COX7A1 – Cytochrome c oxidase subunit 7A1, mitochondrial, Sus scrofa

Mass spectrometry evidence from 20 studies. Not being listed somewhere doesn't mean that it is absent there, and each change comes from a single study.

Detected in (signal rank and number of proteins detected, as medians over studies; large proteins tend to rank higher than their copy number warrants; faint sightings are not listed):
heart left ventricle; rank 110 of 2400 (2 studies, 76 to 150)
heart; rank 160 of 1700 (3 studies, 74 to 190)
longissimus dorsi muscle; rank 290 of 5100 (1 study)
right ventricle; rank 450 of 5000 (1 study)
left atrium; rank 530 of 5200 (1 study)
skeletal muscle; rank 340 of 1800 (4 studies, 200 to 560)
right atrium; rank 660 of 5200 (1 study)
skeletal muscle (upper arm); rank 430 of 1600 (1 study)
triceps brachii muscle; rank 350 of 950 (1 study)
cecum; rank 700 of 3500 (1 study)
left ventricle; rank 830 of 5000 (1 study)
pancreas; rank 1000 of 6500 (2 studies, 680 to 1300)
skeletal muscle (thigh); rank 540 of 1700 (1 study)
biceps femoris muscle; rank 400 of 910 (1 study)
lung; rank 1400 of 6100 (1 study)
lung; rank 1300 of 4600 (1 study)
vocal fold; rank 780 of 1600 (1 study)
liver; rank 800 of 1500 (1 study)
kidney; rank 1300 of 3300 (1 study)
caudate nucleus; rank 2300 of 5100 (1 study)
cerebral cortex; rank 2200 of 4600 (1 study)
distal colon; rank 2200 of 3200 (1 study)
jejunum; rank 2400 of 3500 (1 study)
anterior pituitary cells; rank 3200 of 6400 (1 study)
proximal colon; rank 2400 of 3500 (1 study)
pancreatic ductal organoids; rank 3800 of 8300 (1 study)
endometrium; rank 3500 of 5100 (1 study)

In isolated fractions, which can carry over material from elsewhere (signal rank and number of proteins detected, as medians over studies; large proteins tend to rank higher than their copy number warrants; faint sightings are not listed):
gastric parietal cells, stimulation-associated vesicles; rank 380 of 2400 (1 study)
gastric parietal cells, tubulovesicles; rank 470 of 2400 (1 study)

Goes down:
6 months vs 0 months old, small-body Lijiang pigs [longissimus dorsi muscle of small-body Lijiang pigs]: 1.6x (n=3)

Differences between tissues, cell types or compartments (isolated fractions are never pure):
jejunum vs proximal colon [gastrointestinal mucus of adult pig]: 1.7x higher (n=3)